**Lyrm4 LYR motif containing 4 in Rattus norvegicus**

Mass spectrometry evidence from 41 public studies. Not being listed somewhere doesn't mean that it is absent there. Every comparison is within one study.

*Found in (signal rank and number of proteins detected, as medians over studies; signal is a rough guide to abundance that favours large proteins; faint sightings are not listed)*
• kidney tubules — rank 570 of 5900 (1 study)
• glomerulus — rank 770 of 6200 (1 study)
• kidney — rank 1000 of 6200 (4 studies, 880 to 1700)
• cerebellar white matter — rank 1000 of 4900 (1 study)
• cardiomyocytes — rank 1100 of 4000 (1 study)
• INS-1E cells — rank 1800 of 10000 (1 study)
• cerebellum molecular layer — rank 1300 of 5100 (1 study)
• heart — rank 1600 of 5500 (4 studies, 1200 to 2000)
• heart left ventricle — rank 1300 of 3600 (2 studies, 1100 to 1600)
• left ventricle — rank 1900 of 5400 (1 study)
• liver — rank 1700 of 3900 (6 studies, 1300 to 1900)
• right atrium — rank 2000 of 5700 (1 study)
• left atrium — rank 2000 of 5600 (1 study)
• right ventricle — rank 2100 of 5300 (1 study)
• bone marrow mesenchymal stromal cells — rank 2400 of 7300 (1 study)
• medial prefrontal cortex — rank 2000 of 4500 (1 study)
• testis — rank 2200 of 4400 (2 studies, 2000 to 2400)
• prostate — rank 2100 of 3900 (1 study)
• skeletal muscle — rank 2000 of 3400 (1 study)
• atrial cardiomyocytes — rank 2200 of 4400 (1 study)
• nucleus accumbens — rank 2900 of 5900 (2 studies, 2200 to 3600)
• brain — rank 2900 of 5400 (2 studies, 1800 to 4000)
• primitive heart tube — rank 3400 of 7100 (1 study)
• hippocampus — rank 3100 of 5600 (5 studies, 2000 to 4000)
• lung — rank 3600 of 7600 (2 studies, 2800 to 4300)
• spermatocytes — rank 2800 of 4300 (1 study)
• heart primordium — rank 3600 of 7200 (1 study)
• cerebral cortex — rank 2700 of 3900 (1 study)
• frontal cortex — rank 3300 of 5800 (2 studies, 2100 to 4500)
• Sertoli cells — rank 2900 of 4400 (1 study)
• INS-1 cells — rank 3100 of 4600 (1 study)
• spinal cord — rank 3900 of 6700 (2 studies, 3500 to 4300)
• neurointermediate lobe of pituitary — rank 4200 of 7400 (2 studies, 3900 to 4400)
• cultured neuronal cells — rank 3900 of 6300 (1 study)

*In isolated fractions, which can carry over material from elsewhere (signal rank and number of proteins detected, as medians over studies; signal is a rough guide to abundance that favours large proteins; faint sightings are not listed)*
• INS-1E cells, membranes — rank 1000 of 9300 (1 study)

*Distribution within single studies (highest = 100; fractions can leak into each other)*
• kidney 100, skeletal muscle 25, testis 22, lung 16
• fractions of INS-1E cells: membranes 100, whole 58, nucleus 14, cytoplasm 2

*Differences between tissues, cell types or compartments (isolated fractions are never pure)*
• cytoplasm vs total lysate [Rattus norvegicus INS-1E cells]: 48-fold lower (n=3)
• nucleus vs total lysate [Rattus norvegicus INS-1E cells]: 4.1-fold lower (n=3)
• kidney vs liver [Rattus norvegicus]: 1.7-fold higher (n=3)
• tubules vs glomeruli, after ex vivo perifusion [Rattus norvegicus]: 1.8-fold higher (n=3)
• lung vs kidney [Rattus norvegicus]: 6.2-fold lower (n=4)
• leg muscle vs kidney [Rattus norvegicus]: 3.7-fold lower (n=4)
• testis vs kidney [Rattus norvegicus]: 4.4-fold lower (n=4)